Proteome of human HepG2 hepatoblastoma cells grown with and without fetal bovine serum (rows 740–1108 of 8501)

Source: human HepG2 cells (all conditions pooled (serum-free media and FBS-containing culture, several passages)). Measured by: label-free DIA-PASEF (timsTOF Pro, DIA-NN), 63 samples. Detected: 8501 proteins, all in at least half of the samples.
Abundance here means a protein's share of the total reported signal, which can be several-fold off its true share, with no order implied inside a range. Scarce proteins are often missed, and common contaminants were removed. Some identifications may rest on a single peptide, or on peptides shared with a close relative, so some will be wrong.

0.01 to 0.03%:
- ACOT1 Acyl-coenzyme A thioesterase 1
- ACSS3 Acyl-CoA synthetase short-chain family member 3, mitochondrial
- ACTR1A Alpha-centractin
- ACTR2 Actin-related protein 2
- ADI1 Acireductone dioxygenase
- ADSS2 Adenylosuccinate synthetase isozyme 2
- AFG3L2 Mitochondrial inner membrane m-AAA protease component AFG3L2
- AIMP2 Aminoacyl tRNA synthase complex-interacting multifunctional protein 2
- ALCAM CD166 antigen
- ALDH3A2 Aldehyde dehydrogenase family 3 member A2
- ANXA7 Annexin A7
- AP1B1 AP-1 complex subunit beta-1
- AP2B1 AP-2 complex subunit beta
- APEH Acylamino-acid-releasing enzyme
- ARF6 ADP-ribosylation factor 6
- ARID3A AT-rich interactive domain-containing protein 3A
- ARPC1B Actin-related protein 2/3 complex subunit 1B
- ARPC2 Actin-related protein 2/3 complex subunit 2
- ARPC3 Actin-related protein 2/3 complex subunit 3
- ASNS Asparagine synthetase [glutamine-hydrolyzing]
- ASPH Aspartyl/asparaginyl beta-hydroxylase
- ATAD3B ATPase family AAA domain-containing protein 3B
- ATP1B3 Sodium/potassium-transporting ATPase subunit beta-3
- ATP5MJ ATP synthase F(0) complex subunit j, mitochondrial
- BCAM Basal cell adhesion molecule
- BDH1 D-beta-hydroxybutyrate dehydrogenase, mitochondrial
- BLVRA Biliverdin reductase A
- BOLA2 BolA-like protein 2
- CACYBP Calcyclin-binding protein
- CALU Calumenin
- CAPN1 Calpain-1 catalytic subunit
- CAPRIN1 Caprin-1
- CARHSP1 Calcium-regulated heat-stable protein 1
- CCAR2 Cell cycle and apoptosis regulator protein 2
- CCDC47 PAT complex subunit CCDC47
- CD59 CD59 glycoprotein
- CDK12 Cyclin-dependent kinase 12
- CEPT1 Choline/ethanolaminephosphotransferase 1
- CES1P1 Putative inactive carboxylesterase 4
- CIRBP Cold-inducible RNA-binding protein
- CISD2 CDGSH iron-sulfur domain-containing protein 2
- CNBP CCHC-type zinc finger nucleic acid binding protein
- CNDP2 Cytosolic non-specific dipeptidase
- CNN2 Calponin-2
- CNPY2 Protein canopy homolog 2
- COA3 Cytochrome c oxidase assembly factor 3 homolog, mitochondrial
- COPB2 Coatomer subunit beta'
- COPZ1 Coatomer subunit zeta-1
- CORO1C Coronin-1C
- CPSF6 Cleavage and polyadenylation specificity factor subunit 6
- CPSF7 Cleavage and polyadenylation specificity factor subunit 7
- CRKL Crk-like protein
- CSTB Cystatin-B
- CTNNBL1 Beta-catenin-like protein 1
- CTPS1 CTP synthase 1
- CYC1 Cytochrome c1, heme protein, mitochondrial
- CYP51A1 Lanosterol 14-alpha demethylase
- DAP3 Small ribosomal subunit protein mS29
- DAZAP1 DAZ-associated protein 1
- DCTPP1 dCTP pyrophosphatase 1
- DDX18 ATP-dependent RNA helicase DDX18
- DDX42 ATP-dependent RNA helicase DDX42
- DECR1 2,4-dienoyl-CoA reductase [(3E)-enoyl-CoA-producing], mitochondrial
- DKC1 H/ACA ribonucleoprotein complex subunit DKC1
- DLD Dihydrolipoyl dehydrogenase, mitochondrial
- DNAJA2 DnaJ homolog subfamily A member 2
- DNAJB1 DnaJ homolog subfamily B member 1
- DNAJC8 DnaJ homolog subfamily C member 8
- DNPEP Aspartyl aminopeptidase
- DRG2 Developmentally-regulated GTP-binding protein 2
- DSG2 Desmoglein-2
- DSP Desmoplakin
- DSTN Destrin
- DTYMK Thymidylate kinase
- DUSP9 Dual specificity protein phosphatase 9
- EBNA1BP2 Probable rRNA-processing protein EBP2
- EFTUD2 116 kDa U5 small nuclear ribonucleoprotein component
- EIF2S1 Eukaryotic translation initiation factor 2 subunit 1
- EIF2S2 Eukaryotic translation initiation factor 2 subunit 2
- EIF3B Eukaryotic translation initiation factor 3 subunit B
- EIF3E Eukaryotic translation initiation factor 3 subunit E
- EIF3J Eukaryotic translation initiation factor 3 subunit J
- EIF3L Eukaryotic translation initiation factor 3 subunit L
- EIF4G1 Eukaryotic translation initiation factor 4 gamma 1
- EIF5 Eukaryotic translation initiation factor 5
- EMC1 ER membrane protein complex subunit 1
- EPRS1 Bifunctional glutamate/proline--tRNA ligase
- ERH Enhancer of rudimentary homolog
- ERLIN1 Erlin-1
- ERO1A ERO1-like protein alpha
- ESYT1 Extended synaptotagmin-1
- EXOSC6 Exosome complex component MTR3
- F11R Junctional adhesion molecule A
- FABP5 Fatty acid-binding protein 5
- FAHD2A Oxaloacetate tautomerase FAHD2A, mitochondrial
- FAM169A Soluble lamin-associated protein of 75 kDa
- FAM234A Protein FAM234A
- FARSB Phenylalanine--tRNA ligase beta subunit
- FASTKD5 FAST kinase domain-containing protein 5, mitochondrial
- FKBP3 Peptidyl-prolyl cis-trans isomerase FKBP3
- FMNL2 Formin-like protein 2
- FSCN1 Fascin
- G3BP1 Ras GTPase-activating protein-binding protein 1
- GAA Lysosomal alpha-glucosidase
- GALK1 Galactokinase
- GAMT Guanidinoacetate N-methyltransferase
- GAR1 H/ACA ribonucleoprotein complex subunit 1
- GCN1 Stalled ribosome sensor GCN1
- GCSH Glycine cleavage system H protein, mitochondrial
- GFM1 Elongation factor G, mitochondrial
- GLOD4 Glyoxalase domain-containing protein 4
- GLRX3 Glutaredoxin-3
- GLRX5 Glutaredoxin-related protein 5, mitochondrial
- GMPR2 GMP reductase 2
- GNB1 Guanine nucleotide-binding protein G(I)/G(S)/G(T) subunit beta-1
- GNL3 Guanine nucleotide-binding protein-like 3
- GNPNAT1 Glucosamine 6-phosphate N-acetyltransferase
- GPX2 Glutathione peroxidase 2
- GSTA1 Glutathione S-transferase A1
- H1-10 Histone H1.10
- HACD3 Very-long-chain (3R)-3-hydroxyacyl-CoA dehydratase 3
- HERC2 E3 ubiquitin-protein ligase HERC2
- HEXA Beta-hexosaminidase subunit alpha
- HIBADH 3-hydroxyisobutyrate dehydrogenase, mitochondrial
- HINT1 Adenosine 5'-monophosphoramidase HINT1
- HINT2 Adenosine 5'-monophosphoramidase HINT2
- HMGA2 High mobility group protein HMGI-C
- HMGB3 High mobility group protein B3
- HMGCS1 Hydroxymethylglutaryl-CoA synthase, cytoplasmic
- HMGN2 Non-histone chromosomal protein HMG-17
- HNRNPA3 Heterogeneous nuclear ribonucleoprotein A3
- HNRNPF Heterogeneous nuclear ribonucleoprotein F
- HNRNPH2 Heterogeneous nuclear ribonucleoprotein H2
- HNRNPUL1 Heterogeneous nuclear ribonucleoprotein U-like protein 1
- HNRNPUL2 Heterogeneous nuclear ribonucleoprotein U-like protein 2
- HSPH1 Heat shock protein 105 kDa
- IDE Insulin-degrading enzyme
- IDI1 Isopentenyl-diphosphate Delta-isomerase 1
- IMMT MICOS complex subunit MIC60
- IMPDH2 Inosine-5'-monophosphate dehydrogenase 2
- IQGAP2 Ras GTPase-activating-like protein IQGAP2
- IST1 IST1 homolog
- ITGB1 Integrin beta-1
- IVD Isovaleryl-CoA dehydrogenase, mitochondrial
- KIF5B Kinesin-1 heavy chain
- KPNA3 Importin subunit alpha-4
- KPNA4 Importin subunit alpha-3
- KYNU Kynureninase
- LAP3 Cytosol aminopeptidase
- LDAH Lipid droplet-associated hydrolase
- LETM1 Mitochondrial proton/calcium exchanger protein
- LGALS3BP Galectin-3-binding protein
- LIPA Lysosomal acid lipase/cholesteryl ester hydrolase
- LMNB2 Lamin-B2
- LONP1 Lon protease homolog, mitochondrial
- LSM6 U6 snRNA-associated Sm-like protein LSm6
- LSS Lanosterol synthase
- LTA4H Leukotriene A-4 hydrolase
- LUC7L2 Putative RNA-binding protein Luc7-like 2
- LYAR Cell growth-regulating nucleolar protein
- LYZ Lysozyme C
- MACROH2A2 Core histone macro-H2A.2
- MAN1A1 Mannosyl-oligosaccharide 1,2-alpha-mannosidase IA
- MAPK15 Mitogen-activated protein kinase 15
- MAPKAPK5 MAP kinase-activated protein kinase 5
- MAPRE1 Microtubule-associated protein RP/EB family member 1
- MARCKS Myristoylated alanine-rich C-kinase substrate
- MARCKSL1 MARCKS-related protein
- MCCC2 Methylcrotonoyl-CoA carboxylase beta chain, mitochondrial
- MCM3 DNA replication licensing factor MCM3
- MCM5 DNA replication licensing factor MCM5
- MCM7 DNA replication licensing factor MCM7
- MMUT Methylmalonyl-CoA mutase, mitochondrial
- MPC2 Mitochondrial pyruvate carrier 2
- MPST 3-mercaptopyruvate sulfurtransferase
- MRPL11 Large ribosomal subunit protein uL11m
- MRPL15 Large ribosomal subunit protein uL15m
- MRPL16 Large ribosomal subunit protein uL16m
- MRPL19 Large ribosomal subunit protein bL19m
- MRPL37 Large ribosomal subunit protein mL37
- MRPL40 Large ribosomal subunit protein mL40
- MRPL47 Large ribosomal subunit protein uL29m
- MRPL55 Large ribosomal subunit protein mL55
- MRPS16 Small ribosomal subunit protein bS16m
- MRPS23 Small ribosomal subunit protein mS23
- MRTO4 mRNA turnover protein 4 homolog
- MSH6 DNA mismatch repair protein Msh6
- MT-ATP6 ATP synthase F(0) complex subunit a
- MTDH Protein LYRIC
- MTHFD1L Monofunctional C1-tetrahydrofolate synthase, mitochondrial
- MVK Mevalonate kinase
- MYADM Myeloid-associated differentiation marker
- NACA Nascent polypeptide-associated complex subunit alpha, muscle-specific form
- NAT10 RNA cytidine acetyltransferase
- NCBP1 Nuclear cap-binding protein subunit 1
- NCEH1 Neutral cholesterol ester hydrolase 1
- NDUFA13 NADH dehydrogenase [ubiquinone] 1 alpha subcomplex subunit 13
- NDUFA4 Cytochrome c oxidase subunit NDUFA4
- NDUFA6 NADH dehydrogenase [ubiquinone] 1 alpha subcomplex subunit 6
- NDUFA8 NADH dehydrogenase [ubiquinone] 1 alpha subcomplex subunit 8
- NDUFB10 NADH dehydrogenase [ubiquinone] 1 beta subcomplex subunit 10
- NDUFB3 NADH dehydrogenase [ubiquinone] 1 beta subcomplex subunit 3
- NDUFB6 NADH dehydrogenase [ubiquinone] 1 beta subcomplex subunit 6
- NDUFS2 NADH dehydrogenase [ubiquinone] iron-sulfur protein 2, mitochondrial
- NDUFS5 NADH dehydrogenase [ubiquinone] iron-sulfur protein 5
- NDUFS7 NADH dehydrogenase [ubiquinone] iron-sulfur protein 7, mitochondrial
- NDUFS8 NADH dehydrogenase [ubiquinone] iron-sulfur protein 8, mitochondrial
- NDUFV1 NADH dehydrogenase [ubiquinone] flavoprotein 1, mitochondrial
- NEU1 Sialidase-1
- NOP56 Nucleolar protein 56
- NOP9 Nucleolar protein 9
- NPC1 NPC intracellular cholesterol transporter 1
- NSF Vesicle-fusing ATPase
- NUCB1 Nucleobindin-1
- NUP93 Nuclear pore complex protein Nup93
- OAT Ornithine aminotransferase, mitochondrial
- OGDH 2-oxoglutarate dehydrogenase complex component E1
- P3H1 Prolyl 3-hydroxylase 1
- PABPC4 Polyadenylate-binding protein 4
- PACSIN2 Protein kinase C and casein kinase substrate in neurons protein 2
- PAH Phenylalanine-4-hydroxylase
- PC Pyruvate carboxylase, mitochondrial
- PCYT2 Ethanolamine-phosphate cytidylyltransferase
- PDCD11 Protein RRP5 homolog
- PDIA5 Protein disulfide-isomerase A5
- PDXDC1 Pyridoxal-dependent decarboxylase domain-containing protein 1
- PELP1 Proline-, glutamic acid- and leucine-rich protein 1
- PFN2 Profilin-2
- PGAM5 Serine/threonine-protein phosphatase PGAM5, mitochondrial
- PGM1 Phosphoglucomutase-1
- PGP Glycerol-3-phosphate phosphatase
- PLEC Plectin
- PLOD2 Procollagen-lysine,2-oxoglutarate 5-dioxygenase 2
- PMPCA Mitochondrial-processing peptidase subunit alpha
- PMPCB Mitochondrial-processing peptidase subunit beta
- PNN Pinin
- PNPT1 Polyribonucleotide nucleotidyltransferase 1, mitochondrial
- POLDIP2 Polymerase delta-interacting protein 2
- PON2 Serum paraoxonase/arylesterase 2
- POTEF POTE ankyrin domain family member F
- PPA1 Inorganic pyrophosphatase
- PPAT Amidophosphoribosyltransferase
- PPIL1 Peptidyl-prolyl cis-trans isomerase-like 1
- PPME1 Protein phosphatase methylesterase 1
- PPP1CA Serine/threonine-protein phosphatase PP1-alpha catalytic subunit
- PPP2CA Serine/threonine-protein phosphatase 2A catalytic subunit alpha isoform
- PPT1 Palmitoyl-protein thioesterase 1
- PRPF40A Pre-mRNA-processing factor 40 homolog A
- PRPF8 Pre-mRNA-processing-splicing factor 8
- PRPS1 Ribose-phosphate pyrophosphokinase 1
- PSMA3 Proteasome subunit alpha type-3
- PSMA4 Proteasome subunit alpha type-4
- PSMA7 Proteasome subunit alpha type-7
- PSMB5 Proteasome subunit beta type-5
- PSMC1 26S proteasome regulatory subunit 4
- PSMC6 26S proteasome regulatory subunit 10B
- PSMD1 26S proteasome non-ATPase regulatory subunit 1
- PSMD11 26S proteasome non-ATPase regulatory subunit 11
- PSMD12 26S proteasome non-ATPase regulatory subunit 12
- PSMD13 26S proteasome non-ATPase regulatory subunit 13
- PSMD14 26S proteasome non-ATPase regulatory subunit 14
- PSMD4 26S proteasome non-ATPase regulatory subunit 4
- PSMD6 26S proteasome non-ATPase regulatory subunit 6
- PSMD7 26S proteasome non-ATPase regulatory subunit 7
- PSME2 Proteasome activator complex subunit 2
- PSME3 Proteasome activator complex subunit 3
- PSMF1 Proteasome inhibitor PI31 subunit
- PWP2 Periodic tryptophan protein 2 homolog
- PYCR2 Pyrroline-5-carboxylate reductase 2
- PYGL Glycogen phosphorylase, liver form
- QKI KH domain-containing RNA-binding protein QKI
- RAB1A Ras-related protein Rab-1A
- RAB2B Ras-related protein Rab-2B
- RAD23B UV excision repair protein RAD23 homolog B
- RAP1A Ras-related protein Rap-1A
- RAP1B Ras-related protein Rap-1b
- RBM14 RNA-binding protein 14
- RBM39 RNA-binding protein 39
- RCC2 Protein RCC2
- RDH11 Retinol dehydrogenase 11
- RDX Radixin
- RETSAT All-trans-retinol 13,14-reductase
- RNH1 Ribonuclease inhibitor
- RNPEP Aminopeptidase B
- RPL35A Large ribosomal subunit protein eL33
- RPL36AL Ribosomal protein eL42-like
- RPL39 Large ribosomal subunit protein eL39
- RPS28 Small ribosomal subunit protein eS28
- RRS1 Ribosome biogenesis regulatory protein homolog
- RUVBL2 RuvB-like 2
- S100P Protein S100-P
- SAMM50 Sorting and assembly machinery component 50 homolog
- SARS1 Serine--tRNA ligase, cytoplasmic
- SCFD1 Sec1 family domain-containing protein 1
- SDHA Succinate dehydrogenase [ubiquinone] flavoprotein subunit, mitochondrial
- SDHB Succinate dehydrogenase [ubiquinone] iron-sulfur subunit, mitochondrial
- SDHC Succinate dehydrogenase cytochrome b560 subunit, mitochondrial
- SEC11C Signal peptidase complex catalytic subunit SEC11C
- SEC23A Protein transport protein Sec23A
- SELENBP1 Methanethiol oxidase
- SEPTIN2 Septin-2
- SEPTIN7 Septin-7
- SERPINB1 Leukocyte elastase inhibitor
- SF3A1 Splicing factor 3A subunit 1
- SF3A3 Splicing factor 3A subunit 3
- SGPL1 Sphingosine-1-phosphate lyase 1
- SLC16A3 Monocarboxylate transporter 4
- SLC25A6 ADP/ATP translocase 3
- SLC35B2 Adenosine 3'-phospho 5'-phosphosulfate transporter 1
- SLC7A5 Large neutral amino acids transporter small subunit 1
- SMARCA1 SWI/SNF-related matrix-associated actin-dependent regulator of chromatin subfamily A member 1
- SMARCC1 SWI/SNF complex subunit SMARCC1
- SNRPB2 U2 small nuclear ribonucleoprotein B''
- SNRPF Small nuclear ribonucleoprotein F
- SNTB1 Beta-1-syntrophin
- SORBS2 Sorbin and SH3 domain-containing protein 2
- SPCS3 Signal peptidase complex subunit 3
- SRP19 Signal recognition particle 19 kDa protein
- SRP68 Signal recognition particle subunit SRP68
- SRPRB Signal recognition particle receptor subunit beta
- SRRT Serrate RNA effector molecule homolog
- SRSF10 Serine/arginine-rich splicing factor 10
- SRSF6 Serine/arginine-rich splicing factor 6
- SRSF9 Serine/arginine-rich splicing factor 9
- STAU1 Double-stranded RNA-binding protein Staufen homolog 1
- STIM1 Stromal interaction molecule 1
- STOM Stomatin
- STX7 Syntaxin-7
- SYNJ2BP Synaptojanin-2-binding protein
- TARS1 Threonine--tRNA ligase 1, cytoplasmic
- TBCA Tubulin-specific chaperone A
- TFAM Transcription factor A, mitochondrial
- THEM6 Protein THEM6
- THRAP3 Thyroid hormone receptor-associated protein 3
- TIMM44 Mitochondrial import inner membrane translocase subunit TIM44
- TM9SF3 Transmembrane 9 superfamily member 3
- TM9SF4 Transmembrane 9 superfamily member 4
- TMED5 Transmembrane emp24 domain-containing protein 5
- TMEM33 Transmembrane protein 33
- TMEM43 Transmembrane protein 43
- TMT1A Thiol S-methyltransferase TMT1A
- TMX2 Thioredoxin-related transmembrane protein 2
- TNPO1 Transportin-1
- TOMM70 Mitochondrial import receptor subunit TOM70
- TOR1AIP1 Torsin-1A-interacting protein 1
- TPM1 Tropomyosin alpha-1 chain
- TRAM1 Translocating chain-associated membrane protein 1
- TUBB2B Tubulin beta-2B chain
- TXNL1 Thioredoxin-like protein 1
- UBE2D3/UBE2D2 Ubiquitin-conjugating enzyme E2 D3
- UBFD1 Ubiquitin domain-containing protein UBFD1
- UBQLN1 Ubiquilin-1
- UFD1 Ubiquitin recognition factor in ER-associated degradation protein 1
- UMPS Uridine 5'-monophosphate synthase
- UQCRC1 Cytochrome b-c1 complex subunit 1, mitochondrial
- USO1 General vesicular transport factor p115
- USP14 Ubiquitin carboxyl-terminal hydrolase 14
- USP5 Ubiquitin carboxyl-terminal hydrolase 5
- VAMP3 Vesicle-associated membrane protein 3
- VAPB Vesicle-associated membrane protein-associated protein B/C
- VARS1 Valine--tRNA ligase
- VBP1 Prefoldin subunit 3
- VCL Vinculin
- VPS4A Vacuolar protein sorting-associated protein 4A
- WDR36 WD repeat-containing protein 36
- WDR43 WD repeat-containing protein 43
- XPO1 Exportin-1
- YBX3 Y-box-binding protein 3
- ZCCHC3 Zinc finger CCHC domain-containing protein 3